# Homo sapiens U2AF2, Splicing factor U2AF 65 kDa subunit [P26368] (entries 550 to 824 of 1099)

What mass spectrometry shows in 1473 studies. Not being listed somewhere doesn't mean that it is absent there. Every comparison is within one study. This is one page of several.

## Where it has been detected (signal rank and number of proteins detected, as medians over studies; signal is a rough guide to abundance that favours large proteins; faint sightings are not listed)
Caki-2 cells  #570 of 2100 (2 studies, 400 to 740)
jejunal mucosa  #1000 of 6400 (1 study)
MCF7 and T47D cells  #1100 of 7400 (1 study)
brain microvascular endothelial cells  #880 of 4900 (5 studies, 460 to 920)
paraganglioma  #740 of 3500 (1 study)
cervical squamous cell carcinoma cells  #1000 of 6300 (1 study)
placenta barrier model  #1100 of 7000 (1 study)
myospheres  #630 of 2500 (1 study)
breast cell lines  #610 of 2300 (1 study)
myotubes  #770 of 3700 (2 studies, 560 to 980)
mesenchymal stem cells  #880 of 4800 (4 studies, 460 to 1500)
SW48 cells  #740 of 3400 (1 study)
NCI-H838 cells  #720 of 3100 (1 study)
HFFF-TERT fibroblasts (Homo sapiens with human cytomegalovirus)  #980 of 5800 (1 study)
ChiPS4 cells  #800 of 3900 (1 study)
cytotrophoblast progenitor cells  #700 of 2900 (1 study)
HFFF2 cells (Homo sapiens with Human betaherpesvirus 5)  #1100 of 6800 (1 study)
transplanted colon organoids  #890 of 4700 (1 study)
skin tumor  #770 of 3500 (2 studies, 340 to 1200)
bronchial epithelial cells (Homo sapiens with Severe acute respiratory syndrome-related coronavirus)  #960 of 5400 (1 study)
monocyte-derived mature dendritic cells (Homo sapiens with Human alphaherpesvirus 2)  #820 of 3900 (1 study)
retina  #840 of 4100 (2 studies, 810 to 870)
ECRF24 cells  #760 of 3300 (1 study)
breast tumor  #840 of 4100 (7 studies, 500 to 2500)
iPSC-derived macrophages  #890 of 4500 (4 studies, 610 to 1400)
VL-17A cells  #1000 of 6100 (1 study)
fibroblasts  #1000 of 5700 (6 studies, 200 to 2200)
KM12L4a cells  #1000 of 5600 (1 study)
786-O cells  #580 of 1900 (2 studies, 380 to 790)
CD4+ CAR-T cells  #960 of 5100 (1 study)
Hep3B2.1-7 cells  #1100 of 6600 (1 study)
testicular peritubular cells  #680 of 2600 (2 studies, 530 to 840)
lung tumor  #930 of 4700 (5 studies, 600 to 1100)
pancreatic islets  #930 of 4700 (3 studies, 620 to 1100)
SQ20B cells  #770 of 3200 (1 study)
bronchial epithelial cells (Homo sapiens with Severe acute respiratory syndrome coronavirus 2)  #990 of 5400 (1 study)
bladder cancer cell lines  #950 of 4900 (1 study)
oral squamous cell carcinoma  #920 of 4600 (1 study)
mature monocyte-derived dendritic cells (Homo sapiens with human herpesvirus 2)  #840 of 3800 (1 study)
THP-1 macrophages (Homo sapiens with Vaccinia virus)  #1200 of 7200 (1 study)
A549-hACE2 cells (Homo sapiens with Severe acute respiratory syndrome coronavirus 2)  #1100 of 6700 (1 study)
diffuse intrinsic pontine glioma cells  #700 of 2600 (1 study)
vertebra bone marrow  #1000 of 5400 (1 study)
Caco-2 cells (Homo sapiens with Severe acute respiratory syndrome coronavirus 2)  #980 of 5100 (4 studies, 450 to 1300)
UMRC-2 cells  #680 of 2400 (1 study)
B cells  #740 of 2900 (3 studies, 86 to 2100)
KMS-34 cells  #940 of 4700 (1 study)
lung  #880 of 4000 (8 studies, middle half 730 to 1100)
monocytes (Homo sapiens with Zika virus)  #740 of 2800 (1 study)
ovary  #830 of 3600 (2 studies, 730 to 940)
bone marrow plasma cells  #980 of 4900 (2 studies, 750 to 1200)
midbrain organoids  #920 of 4400 (2 studies, 480 to 1400)
keratinocytes  #900 of 4100 (6 studies, 510 to 1200)
brainstem organoids  #770 of 3000 (1 study)
Hs 578T cells  #1100 of 5600 (2 studies, 700 to 1400)
LN-18 cells  #670 of 2300 (1 study)
A549-hACE2 cells  #1200 of 6700 (1 study)
mesangial cells  #1200 of 6800 (1 study)
colon mucosa  #880 of 3700 (4 studies, 740 to 1200)
LNCaP AI cells  #1200 of 6700 (1 study)
osteoblasts  #1200 of 7100 (1 study)
RPTEC/TERT1 cells  #830 of 3300 (2 studies, 730 to 930)
alveolar type 2 epithelial cells  #730 of 2600 (1 study)
iPSC-derived neural stem cells (Homo sapiens with Dengue virus)  #560 of 1500 (1 study)
colorectal adenoma  #1000 of 5200 (2 studies, 930 to 1200)
H292 cells  #600 of 1700 (1 study)
iPSC-derived neural stem cells  #560 of 1500 (1 study)
NBL-S cells  #910 of 3900 (1 study)
HLE-B3 cells  #1000 of 4600 (1 study)
monocyte-derived macrophages  #970 of 4300 (9 studies, middle half 780 to 1200)
SNU-C5 cells  #1300 of 8000 (1 study)
nasal epithelium ALI culture  #980 of 4300 (1 study)
PL45 cells  #750 of 2500 (1 study)
activated CD4+ T cells  #880 of 3400 (1 study)
skin  #880 of 3400 (11 studies, middle half 800 to 1200)
pancreatic tumor epithelium  #860 of 3200 (1 study)
anus  #770 of 2600 (1 study)
nasal epithelium ALI culture (Homo sapiens with Severe acute respiratory syndrome coronavirus 2)  #1000 of 4300 (1 study)
A-498 cells  #1100 of 5300 (2 studies, 750 to 1500)
UPMM3 cells  #870 of 3200 (1 study)
prostate  #770 of 2500 (3 studies, 490 to 930)
neuroblastoma cells  #610 of 1600 (3 studies, 500 to 690)
UPMD2 cells  #860 of 3200 (1 study)
induced regulatory T cells  #920 of 3500 (1 study)
C-33 A cells  #580 of 1400 (1 study)
skull  #1000 of 4200 (2 studies, 900 to 1100)
bronchial epithelial cells  #960 of 3700 (3 studies, 630 to 1000)
pancreatic tumor  #1100 of 5100 (4 studies, 1000 to 1400)
neutrophils  #880 of 3100 (4 studies, 620 to 1600)
esophageal epithelium  #800 of 2500 (1 study)
differentiated SH-SY5Y cells  #580 of 1300 (1 study)
cultured adipocytes  #1200 of 6000 (1 study)
adrenal gland  #1300 of 6300 (3 studies, 1100 to 2200)
skin organoid epidermis  #1300 of 7100 (1 study)
pancreatic stellate cells  #840 of 2800 (2 studies, 730 to 960)
RT-112 cells  #820 of 2600 (2 studies, 740 to 900)
iPSC-derived neural stem cells (Homo sapiens with Zika virus)  #630 of 1500 (1 study)
HaCaT cells (Homo sapiens with Human alphaherpesvirus 1)  #1200 of 5800 (1 study)
pancreas  #970 of 3600 (6 studies, 360 to 1100)
Hs 766T cells  #800 of 2400 (2 studies, 720 to 880)
Tig120 fibroblasts  #960 of 3500 (1 study)
teratoma  #960 of 3400 (1 study)
subcutaneous adipose tissue  #1100 of 4800 (2 studies, 1100 to 1200)
bone marrow mesenchymal stromal cells  #1100 of 4800 (2 studies, 1100 to 1200)
pancreatic β-like cell spheroids  #800 of 2400 (1 study)
OE19 cells  #940 of 3200 (1 study)
mitral valve  #900 of 3000 (1 study)
kidney tubulointerstitium  #1400 of 6800 (1 study)
blood serum  #510 of 940 (2 studies, 240 to 780)
skull bone marrow  #1100 of 4300 (1 study)
UPMM2 cells  #910 of 3000 (1 study)
NCI-H292 cells  #750 of 2000 (1 study)
bone marrow mesenchymal stem cells  #1100 of 4000 (3 studies, 1000 to 1200)
fibroblasts (Homo sapiens with Human betaherpesvirus 5)  #1400 of 6900 (1 study)
thyroid  #770 of 2100 (2 studies, 440 to 1100)
skeletal muscle myotubes  #1000 of 3400 (2 studies, 840 to 1100)
HFFF2 cells  #1400 of 6700 (1 study)
gingival fibroblasts (Homo sapiens with Human alphaherpesvirus 1)  #1200 of 5200 (1 study)
glomeruli  #1100 of 3800 (2 studies, 910 to 1200)
olfactory mucosa  #1000 of 3300 (1 study)
cerebellum  #1100 of 3700 (4 studies, 840 to 1700)
metastatic tumor  #790 of 2100 (1 study)
gingiva  #660 of 1400 (1 study)
C3A cells  #1000 of 3400 (1 study)
prostate tumor xenograft  #670 of 1500 (1 study)
endometrial stromal cells  #620 of 1300 (1 study)
high-grade glioma  #1000 of 3500 (2 studies, 440 to 1600)
tumor interstitial fluid  #830 of 2200 (1 study)
WI-38 cells  #880 of 2500 (1 study)
iPSC-derived skeletal muscle cells  #600 of 1200 (1 study)
EGI-1 cells  #1300 of 5800 (1 study)
maternal-fetal contact region  #620 of 1200 (1 study)
cardiac fibroblasts  #1000 of 3200 (2 studies, 840 to 1200)
glomerulus  #960 of 2900 (2 studies, 950 to 960)
skeletal muscle organoids  #540 of 920 (1 study)
JJN-3 cells  #1700 of 8400 (1 study)
valve interstitial cells  #1600 of 7600 (1 study)
urinary bladder  #1000 of 3100 (2 studies, 840 to 1200)
QH cells  #1100 of 3500 (1 study)
astrocytes  #1100 of 4000 (3 studies, 760 to 1200)
colon  #1200 of 4300 (9 studies)
internal thoracic artery endothelial cells  #1000 of 3000 (1 study)
mature monocyte-derived dendritic cells (Homo sapiens with human herpesvirus 1)  #1100 of 3800 (1 study)
kidney tubular epithelial cells  #1800 of 9200 (1 study)
brain  #1300 of 4900 (4 studies, 710 to 2000)
urothelial tumor cells  #1100 of 3700 (1 study)
brown adipocytes  #1000 of 3100 (1 study)
ileum  #1100 of 3500 (1 study)
testis  #1200 of 3900 (2 studies, 1100 to 1300)
seminal vesicle  #790 of 1800 (1 study)
gastric tumor tissue  #720 of 1500 (1 study)
adipose tissue mast cells  #1000 of 3000 (1 study)
endothelial cells  #1200 of 4300 (1 study)
synovial membrane  #1600 of 7000 (1 study)
myoblasts (Homo sapiens with Zika virus)  #1100 of 3300 (1 study)
duodenum  #690 of 1300 (2 studies, 650 to 730)
endometrial organoids  #610 of 1100 (1 study)
synovial fibroblasts  #1200 of 4100 (2 studies, 1100 to 1300)
meningioma  #620 of 1100 (1 study)
Flp-In T-REx 293 cells  #1700 of 8300 (1 study)
BxPC-3 cells  #1100 of 3300 (3 studies, 460 to 1200)
meninges  #1100 of 3100 (1 study)
gingival epithelial cells  #650 of 1100 (1 study)
skin mast cells  #1000 of 2900 (1 study)
cerebellar cortex  #750 of 1500 (1 study)
HFFF-TERT fibroblasts (Homo sapiens with Human betaherpesvirus 5)  #1600 of 7000 (2 studies, 1500 to 1700)
sputum  #990 of 2600 (1 study)
MCF7-TR cells  #700 of 1300 (1 study)
macrophages  #1200 of 3900 (1 study)
menstrual blood-derived mesenchymal stem cells  #710 of 1300 (1 study)
epidermis  #950 of 2200 (2 studies, 680 to 1200)
SNU-423 cells  #1600 of 6600 (1 study)
HCT-15 cells  #1600 of 5900 (2 studies, 310 to 2800)
monocyte-derived dendritic cells  #940 of 2100 (1 study)
occipital cortex  #1300 of 3800 (1 study)
esophagus  #1200 of 3400 (5 studies, 510 to 1600)
primary hepatocytes  #1500 of 5400 (2 studies, 1300 to 1700)
foreskin fibroblasts  #1100 of 3000 (3 studies, 690 to 2300)
kidney  #1100 of 3100 (8 studies, middle half 990 to 1400)
liver spheroids  #1300 of 3700 (2 studies, 760 to 1800)
ReN-derived astrocytes  #1000 of 2300 (1 study)
colon goblet cells  #1700 of 6800 (1 study)
coronary artery smooth muscle cells  #1300 of 3600 (2 studies)
chorionic villi  #820 of 1500 (1 study)
intrahepatic cholangiocarcinoma cell lines  #1100 of 2700 (1 study)
carotid atherosclerotic plaque  #1400 of 4400 (1 study)
RERF-LC-KJ cells  #1200 of 3300 (1 study)
liver  #1500 of 4700 (21 studies, middle half 1200 to 1600)
LX-2 cells  #1900 of 7300 (2 studies, 810 to 2900)
lymph node  #980 of 2000 (1 study)
myoblasts  #1100 of 2700 (2 studies, 1100 to 1200)
stratum corneum  #1300 of 3500 (1 study)
cerebral cortex  #1700 of 5600 (3 studies, 1600 to 2000)
heart left ventricle  #1800 of 6800 (2 studies)
anterior lens capsule  #1600 of 5500 (1 study)
hepatocytes  #1300 of 3500 (7 studies, 1100 to 1600)
3D bone model  #1300 of 3300 (1 study)
colon submucosa/wall  #1200 of 3000 (1 study)
HepaRG cells  #1100 of 2200 (3 studies, 780 to 1100)
SiHa cells  #850 of 1400 (1 study)
BJ fibroblasts  #1100 of 2500 (1 study)
surgical drain fluid  #930 of 1700 (1 study)
sonicate fluid  #1200 of 2700 (1 study)
oral squamous cell carcinoma tissue  #950 of 1700 (1 study)
olfactory bulb  #1200 of 2700 (1 study)
melanoma tumor  #1200 of 2700 (1 study)
ascending colon  #1100 of 2300 (1 study)
kidney tubules  #1600 of 5000 (1 study)
urothelial tumoroids  #1500 of 3800 (1 study)
placenta  #1100 of 2100 (2 studies, 880 to 1300)
hepatocyte spheroids  #1300 of 3200 (3 studies, 1200 to 2000)
upper respiratory tract swabs (Homo sapiens with Severe acute respiratory syndrome coronavirus 2)  #840 of 1200 (1 study)
rectal cancer  #1500 of 4000 (1 study)
MKN45 cells  #1200 of 2400 (1 study)
skin-derived mast cells  #1600 of 4100 (1 study)
ovarian clear cell carcinoma cells  #1900 of 6100 (1 study)
perirhinal cortex  #1700 of 4900 (1 study)
femoral artery  #1500 of 3600 (1 study)
urothelial cells (Homo sapiens with BK polyomavirus)  #2200 of 7500 (1 study)
appendix  #1100 of 2000 (1 study)
urothelial cells  #2200 of 7500 (1 study)
temporal lobe  #1600 of 3800 (1 study)
glioblastoma tumor  #1400 of 3100 (1 study)
NCI-H929 cells  #2400 of 8500 (1 study)
cartilage chondrocytes  #1400 of 3100 (1 study)
interventricular septum  #1900 of 5400 (1 study)
iris  #1400 of 2800 (1 study)
amnion  #1200 of 2100 (1 study)
pancreatic stroma  #1900 of 5300 (1 study)
heart  #1600 of 3500 (4 studies, 990 to 2300)
lung alveoli  #1100 of 1700 (1 study)
Purkinje cells  #1500 of 3400 (1 study)
lymph node perfusate  #1000 of 1500 (1 study)
fibroblasts (Homo sapiens with Murine respirovirus)  #2300 of 7300 (1 study)
CHME3 cells  #1700 of 3800 (1 study)
renal proximal tubular epithelial cells  #2300 of 7500 (1 study)
renal proximal tubular epithelial cells (Homo sapiens with BK polyomavirus)  #2300 of 7500 (1 study)
cardiac microtissue  #1600 of 3300 (1 study)
gastric tumor stroma  #1100 of 1500 (1 study)
HFE145 cells  #1300 of 2400 (1 study)
decidua  #1200 of 1900 (1 study)
CA1 region of hippocampus  #2100 of 5300 (1 study)
hippocampus  #2000 of 4700 (2 studies)
HFF cells infected with parasites (Toxoplasma gondii with Homo sapiens)  #1800 of 4000 (1 study)
entorhinal cortex  #2000 of 4800 (1 study)
pancreatic tumor stroma  #1300 of 1900 (1 study)
prefrontal cortex  #2700 of 8500 (1 study)
soleus muscle  #2000 of 4700 (2 studies, 1600 to 2400)
dorsolateral prefrontal cortex  #1600 of 2800 (1 study)
skeletal muscle  #1800 of 3700 (6 studies, 1100 to 2700)
intestine  #1500 of 2600 (1 study)
RMG-1 cells  #1500 of 2500 (1 study)
adrenal medulla  #1500 of 2400 (1 study)
right atrium  #2200 of 5200 (2 studies, 1800 to 2600)
exocrine pancreas parenchyma  #1500 of 2500 (1 study)
substantia nigra  #2200 of 5000 (2 studies, 1700 to 2600)
left ventricle  #2200 of 5000 (5 studies, 960 to 2500)
adipocytes  #1900 of 3700 (2 studies, 1300 to 2400)
temporal cortex  #2100 of 4800 (2 studies, 1800 to 2500)
white matter  #1900 of 3600 (3 studies, 950 to 1900)
parietal cortex  #1900 of 3700 (1 study)
right atrial appendage  #2000 of 3900 (1 study)
patient-derived tumoroids  #2600 of 6600 (1 study)
thoracic aorta  #2600 of 6800 (1 study)
NUGC-4 cells  #1600 of 2300 (1 study)
thrombus  #1600 of 2300 (1 study)
infrarenal aorta  #1600 of 2300 (1 study)
uterine fluid  #1700 of 2400 (1 study)
myocardium  #1800 of 2800 (1 study)
2-cell embryo  #2700 of 6100 (1 study)
premotor cortex  #2100 of 3700 (1 study)
pleura  #2600 of 5500 (1 study)
left atrium  #2600 of 5300 (1 study)
tear fluid  #2000 of 3100 (2 studies, 1900 to 2100)
honeycomb cyst airway  #2200 of 3500 (1 study)